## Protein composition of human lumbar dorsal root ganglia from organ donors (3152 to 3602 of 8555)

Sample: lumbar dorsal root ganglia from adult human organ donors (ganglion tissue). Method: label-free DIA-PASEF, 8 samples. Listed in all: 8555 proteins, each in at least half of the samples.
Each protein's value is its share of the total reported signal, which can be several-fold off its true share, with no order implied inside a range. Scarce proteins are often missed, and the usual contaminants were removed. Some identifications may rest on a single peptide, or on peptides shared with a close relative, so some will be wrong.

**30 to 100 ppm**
AAK1
AAMDC
ABCA2
ABRAXAS2
ACACA
ACOT8
ACSL5
ACSL6
ACSS1
ADGRE5
ALDH16A1
ALG1
ALG9
AMDHD2
APBB1IP
ARFGAP1
ARHGAP35
ARMC1
ASMTL
ATF1
ATG4B
AUP1
B4GAT1
BIN3
BMS1
BPNT2
BTD
C2CD5
C3orf38
CALB2
CASP3
CCDC9
CD2AP
CDC42EP1
CDK4
CFHR3
CHCHD6
CHD4
CHID1
CHMP2B
CHMP4A
CHMP5
CHP1
CISD1
CIT
CLASP2
COBLL1
COMMD10
COMMD2
COMP
COQ5
CORO2A
CPNE5
CPXM2
CREB1
CROCC
CTTNBP2NL
CXCL14
CYTH2
DCLK2
DFFA
DGUOK
DMTN
DNAJB4
DNAJC13
DNAJC6
DRG1
DRG2
DYNLRB1
ECE1
ECPAS
EDF1
EDIL3
EIF2B5
ELMO2
EMC2
EMILIN2
ENG
EPN2
ERBB2
EVL
EXOC5
EXOC8
FADS2
FAM169A
FAM3C
FBLIM1
FCSK
FILIP1L
FMNL1
FNTB
FSD1L
GALC
GCSH
GFRA3
GLRX5
GOLGA5
GOLGA7
GOLGB1
GPM6A
GRK2
GSDME
GULP1
HABP4
HARS2
HDDC3
HERC4
HLA-DRB1
HSPA4L
HSPBP1
HTATIP2
IGBP1
IGHD
IGHV4-4
IGLV2-8
IGSF8
INSR
IQSEC1
IRF3
ITGB3
ITSN2
KIAA0513
KIAA0930
KIFBP
KLC2
KPNA1
LACTB2
LAMTOR2
LIMA1
LIMD1
LMOD1
LUC7L3
MAP3K4
MAP6
MAP7D3
MARCHF5
MBLAC2
MBNL1
MCCC1
MCU
MEAK7
METTL26
MGST1
MICALL2
MPO
MPZL1
MRC1
MRE11
MRPL16
MRPL21
MRPL27
MRPL39
MRPL44
MRPL47
MRPL54
MRPS7
MST1
MT-ND2
MTARC1
MTM1
MTMR2
MTOR
MTR
MTURN
MTUS2
MTX3
MXD3
NBAS
NDUFB4
NDUFC2
NEB
NLGN4X
NMRAL1
NOLC1
NPEPL1
NR2F2
NRBP1
NT5C
NT5DC3
NUDT16
NUDT2
NUP205
NUP54
NXN
OGFR
OPLAH
OS9
OSBPL1A
OSBPL9
P4HA1
PALD1
PARL
PARP9
PARVB
PDCD10
PDGFRB
PDIA5
PDXDC1
PELO
PFAS
PHLDA3
PI4K2A
PIGK
PIGU
PIP5K1A
PLEKHA2
PLEKHA7
PLOD1
PLXNA1
PLXNB3
PMM2
PNN
PODXL
PPM1G
PPP1R12C
PPP2R5C
PPP2R5D
PPP2R5E
PREPL
PRKAB2
PRPF31
PRUNE1
PTBP2
PTGES
PTK2
PTP4A1
PTPRJ
PTPRS
PXDN
PYCARD
PYCR2
PYGM
RAB30
RABEP2
RABGEF1
RAC2
RAE1
RASSF5
RBM3
RBM4
RELCH
RHBDF1
RIDA
RIMS1
RPS6KA2
RPS6KA3
RRP9
RTKN
RYR2
SAFB2
SARS2
SBF1
SCAMP3
SDHAF2
SEC23B
SEMA3B
SEPTIN5
SERPINA10
SERPINB8
SF3B6
SGTA
SGTB
SH3BGRL2
SH3PXD2B
SHOC2
SHPK
SIRT5
SLC16A1
SLC16A3
SLC22A18
SLC25A33
SLC30A9
SMARCE1
SNX18
SNX4
SOGA3
SORT1
SP100
SPATA20
SPCS1
SPTLC1
SRC
SRP54
SRPX
STMN2
STRIP1
STRN3
STX5
STX8
SUPT5H
SURF1
SUSD2
SYK
TACO1
TBC1D24
TBC1D9
TBCA
TBCC
TGOLN2
THBS4
THSD4
TLE1
TM9SF3
TMCO1
TMED1
TMEM176B
TMEM35A
TMEM38A
TMEM9B
TMLHE
TMUB1
TNPO2
TOMM20
TOR1AIP2
TRAPPC2L
TRAPPC8
TRMT10C
TSPAN9
TTC37
TXNDC12
TXNIP
UACA
UBA3
UBASH3A
UBASH3B
UBE2F
UBQLN1
UCHL5
UFSP2
UMPS
UNC45A
VAC14
VPS35L
VPS39
VPS51
VPS52
VPS53
WDR18
WDR91
XRN2
YEATS2

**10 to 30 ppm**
ABCF3
ACSL4
AK5
ALDH1B1
ANKHD1
ANO10
ARHGEF12
ARHGEF2
ARL2BP
ARSB
ARVCF
BCKDK
BRI3BP
BTK
CAMKK1
CAMLG
CCNY
CDC5L
CEP170
CLYBL
COMMD4
COPG2
CPS1
CTBP2
CYTH3
DCUN1D1
DERL1
DIAPH1
DRAP1
EBNA1BP2
EFL1
EIF4E2
EMC8
FAHD1
FAM184A
FPGT
GDE1
GOLGA3
GPHN
H2BC11
HTT
INPP5D
ITPR2
KCMF1
LAIR1
LSG1
LSP1
MAP4K4
MAP7
MRPS15
MTA1
MYBBP1A
MYO1E
MYO1F
NCBP1
NCBP2
NDUFS6
NEDD4
NEDD4L
NEK1
NUBP2
NUDT19
NUP153
OXA1L
PAWR
PBXIP1
PCNA
PEX14
PFDN4
PHF2
PIGS
PKHD1L1
POLDIP2
PPP2R2D
PRPF3
PSMD10
PTEN
RFT1
RNASET2
RNF40
RRAGD
RWDD1
SAP18
SMPD1
SNRPD1
SPATA5
SPG21
SRRM1
STAM2
TBC1D10A
TBC1D5
TBL2
TCERG1
THBS2
TIMM22
TIMMDC1
TMEM165
TRAPPC3
TRAPPC4
TXNL4A
UBA7
UBE2L6
UBQLN2
UQCR10
VAMP8
VIPAS39
VPS36
VWA8
WARS2
ZPR1